Title: mecA (Penicillin-binding protein 2), Staphylococcus aureus [A0A0H2XHY4]

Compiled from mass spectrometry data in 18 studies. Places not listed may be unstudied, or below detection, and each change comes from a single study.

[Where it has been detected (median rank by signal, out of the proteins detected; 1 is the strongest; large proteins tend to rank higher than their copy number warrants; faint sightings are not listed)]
• cultured cells; rank 380 of 1300 (14 studies, middle half 160 to 550)

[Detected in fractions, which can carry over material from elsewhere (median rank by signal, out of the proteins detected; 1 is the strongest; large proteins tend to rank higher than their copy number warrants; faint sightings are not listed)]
• cultured cells, culture medium; rank 37 of 500 (2 studies, 31 to 43)

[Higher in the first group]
• Staphylococcus aureus USA300 JE2 transposon mutants grown overnight in Todd Hewitt broth | Stk1 (pknB) disruption vs control sdrE disruption | 2.1× (n=4)
• S. aureus Newman cultured in TSB | crizotinib (0.5x MIC, 2 h) vs untreated | 1.6× (n=3)
• Staphylococcus aureus USA300 JE2 cultures in BHI broth | cefazolin (16 µg/mL) vs untreated | 2.2× (n=3)
• Staphylococcus aureus JE2 (MRSA) cultures grown on agar | growth in milk vs growth on BHI | 1.6× (n=5)
• Staphylococcus aureus JE2 (MRSA) cultures grown on agar | growth in milk vs growth on bovine serum | 2.5× (n=5)

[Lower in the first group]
• Staphylococcus aureus NCTC8325 cultures in Mueller-Hinton broth | stationary phase vs exponential phase | 10× (n=4)
• secreted proteins (TCA-precipitated culture supernatant) of Staphylococcus aureus USA300 LAC grown in TSB for 5 h | xdrA mutant vs wild type, mid-exponential phase (5 h) | 1.9× (n=3)
• ciprofloxacin-resistant Staphylococcus aureus (strain NCTC 8325 background) | A549 cell infection environment vs TSB medium | 2.8× (n=3)
• ciprofloxacin-sensitive Staphylococcus aureus (strain NCTC 8325 background) | A549 cell infection environment vs TSB medium | 4.3× (n=3)
• secreted proteins from Staphylococcus aureus USA300 LAC cultures grown in TSB | 16 h vs 3 h of growth | 3.4× (n=4)
• culture supernatant (secretome) of methicillin-resistant Staphylococcus aureus MRSA-1369 grown in chemically defined medium | SS1045B (0.5 uM, 18 h) vs DMSO vehicle | 2.3× (n=3)